# BT_1345 (Glycosyltransferase) in Bacteroides thetaiotaomicron

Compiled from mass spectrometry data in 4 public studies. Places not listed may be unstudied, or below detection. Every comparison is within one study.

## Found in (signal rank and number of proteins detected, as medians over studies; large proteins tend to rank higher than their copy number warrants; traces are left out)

cultured cells: #1100 of 2000 (3 studies, 530 to 1300)

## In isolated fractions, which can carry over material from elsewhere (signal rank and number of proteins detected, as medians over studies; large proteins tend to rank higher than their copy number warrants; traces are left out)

cultured cells, membranes: #180 of 3200 (1 study)

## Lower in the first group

co-culture with Agathobacter rectalis vs mono-culture — Bacteroides thetaiotaomicron grown anaerobically in mGAM medium — 1.8-fold (n=4)
BT1221 (G6PDH) deletion vs wild type — whole cells of Bacteroides thetaiotaomicron VPI-5482 — 1.5-fold (n=6)
rokA (glucokinase) deletion vs wild type — whole cells of Bacteroides thetaiotaomicron VPI-5482 — 1.5-fold (n=5)